== groEL (Chaperonin GroEL), Synechococcus elongatus [P22879] ==

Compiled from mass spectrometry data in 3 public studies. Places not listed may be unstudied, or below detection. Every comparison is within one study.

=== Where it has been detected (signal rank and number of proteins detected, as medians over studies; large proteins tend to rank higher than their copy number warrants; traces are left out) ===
cultured cells; no. 12 of 960 (2 studies, 8 to 16)

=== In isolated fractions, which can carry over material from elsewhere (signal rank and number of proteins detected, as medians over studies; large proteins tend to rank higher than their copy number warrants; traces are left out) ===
cultured cells, thylakoid membranes; no. 9 of 580 (1 study)

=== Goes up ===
Synechococcus elongatus PCC 7942 cells grown in BG11 medium; SeOmp85 RGY-to-AAA mutant vs vector-only control: 1.6x (n=3)
Synechococcus elongatus PCC 7942 cells grown in BG11 medium; SeOmp85 C-terminal deletion (d16B) vs vector-only control: 1.8x (n=3)